Clustered mitochondria protein homolog (si:ch211-166a6.5), Danio rerio

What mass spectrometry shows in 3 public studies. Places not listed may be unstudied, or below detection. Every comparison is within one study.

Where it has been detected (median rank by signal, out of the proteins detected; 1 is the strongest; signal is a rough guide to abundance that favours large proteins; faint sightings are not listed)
embryo: no. 1700 of 7700 (1 study)
sperm: no. 1400 of 4700 (1 study)
larval trunk: no. 2400 of 5700 (1 study)